**Lipids of gastrocnemius muscle from sedentary adult male F344 rats (reversed-phase LC-MS, positive mode) [1-148 of 297]**

These samples are gastrocnemius muscle from six-month-old male Fischer 344 rats kept as sedentary controls during an eight-week progressive treadmill endurance training study. The control animals were placed on a treadmill that did not move, following the trained group's schedule. Powdered tissue was extracted with isopropanol and profiled by untargeted reversed-phase LC-MS in positive ion mode.

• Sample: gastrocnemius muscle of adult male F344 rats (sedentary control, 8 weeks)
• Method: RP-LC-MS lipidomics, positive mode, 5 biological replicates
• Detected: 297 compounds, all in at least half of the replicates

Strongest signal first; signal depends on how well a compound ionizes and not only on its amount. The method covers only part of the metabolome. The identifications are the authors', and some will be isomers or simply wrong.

• PC 38:6
• PC 36:4
• PC 34:2
• Carnitine
• PC 34:1
• PC 38:4
• PC 38:5
• TG 16:0_18:1_18:2
• NAE 18:0
• TG 52:1
• PC 36:2
• TG 52:2
• TG 16:0_16:1_18:1 or TG 14:0_18:1_18:1
• TG 18:1_18:1_18:2
• TG 16:0_16:0_18:1
• PE 40:6
• PE O-16:1/22:6
• TG 18:1_18:2_18:2
• PC 40:6
• PC 36:3
• TG 54:2
• PC 32:0
• TG 54:3
• SM 36:1;O2
• PE 18:0_20:4
• PC O-38:7
• TG 50:3
• PE O-18:1/22:6
• PC O-38:6
• Coenzyme Q9
• PC 40:5
• PC 37:4
• CAR 2:0
• PC 40:7
• PC 36:1
• PE 38:6
• TG 56:6
• TG 54:6
• TG 16:0_16:0_16:0 or TG 14:0_16:0_18:0
• PE O-18:2/22:6
• PC O-36:5
• TG 16:0_16:0_16:1 or TG 14:0_16:0_18:1
• PC 36:5
• TG 54:5
• PI 18:0_20:4
• PC 32:1
• TG 14:0_16:0_18:2 or TG 14:0_16:1_18:1
• PE O-18:2/20:4 or PE O-16:1/22:5
• TG 56:4
• TG 16:0_18:1_22:4
• TG 16:0_16:0_18:0
• PE 18:0_18:2
• SM 34:1;O2
• TG 56:3
• TG 56:7
• TG 16:1_18:2_18:2
• PS 40:6
• TG 54:4
• LPC 18:0
• PC 34:0
• TG 16:0_18:2_20:4
• Cer 18:1;O2/18:0
• PC 35:2
• PC O-34:2
• PE O-18:1/22:5
• PE 40:8
• PC O-32:1
• PE 40:5
• PC O-36:4
• PE 16:0_20:4
• LPC 16:0
• PC 38:3
• TG 18:0_18:1_22:6
• PC O-40:7
• TG 16:1_16:1_18:2
• PC 39:6
• TG 56:2
• CoQ9H2
• TG 16:0_18:1_22:6
• TG 53:3
• PC O-34:1
• PC 33:1
• PC 34:3
• PC 37:5
• TG 53:2
• PE 40:7
• TG 58:6
• SM 42:2;O2
• SM 42:1;O2
• TG 51:2
• TG 16:0_16:0_22:6
• PC 35:1
• PC 30:0
• TG 54:1
• TG 51:3
• TG 51:1
• TG 52:4
• PE O-18:1/20:4
• PE O-16:1/20:4
• PE 18:1_20:4
• TG 58:8
• PE 34:2
• NAE 17:0
• TG 16:0_18:2_22:6
• TG 49:2
• PC 39:5
• PC 31:0
• PC O-32:0
• TG 58:9
• PS 40:5
• TG 16:0_16:0_20:0
• DG 18:0_20:4
• TG 14:0_16:0_16:0 or TG 12:0_16:0_18:0
• PC 35:4
• TG 48:3
• PE 38:5
• TG 12:0_16:0_18:1 or TG 10:0_18:0_18:1 or TG 14:0_16:0_16:1
• TG 15:0_16:0_18:0 or TG 16:0_16:0_17:1 or TG 16:0_16:1_17:0
• SM 40:1;O2
• TG 18:2_18:2_20:4
• TG 18:2_18:2_22:4
• Cer 18:1;O2/24:0
• TG 53:4
• PS 18:0_20:4
• PE O-18:2/22:5
• PC 40:4
• TG 58:5
• PC 37:6
• TG 55:3
• PC 37:0
• PC O-40:6
• TG 16:0_18:0_22:6
• PC 39:4
• SM 38:1;O2
• Glycerophosphocholine
• PE O-16:1/22:4
• DG 16:0_18:1
• TG 53:1
• SM 36:2;O2
• Coenzyme Q10
• TG 46:2
• Cer 18:1;O2/22:0
• PE 36:3
• PE O-16:1/18:1 or PE O-18:2/16:0
• CAR 18:1
• TG 18:1_18:1_19:0
• TG 56:1
• PC 33:0

Among the most intense signals are phosphatidylcholines rich in arachidonic and docosahexaenoic acid chains (PC 38:6, PC 36:4), together with free carnitine, reflecting muscle's reliance on carnitine-mediated fatty acid oxidation. Coenzyme Q9, the predominant rodent ubiquinone, outranks coenzyme Q10. Triglyceride signals in whole muscle include contributions from intramuscular fat, and intensities in positive mode are not directly comparable across lipid classes.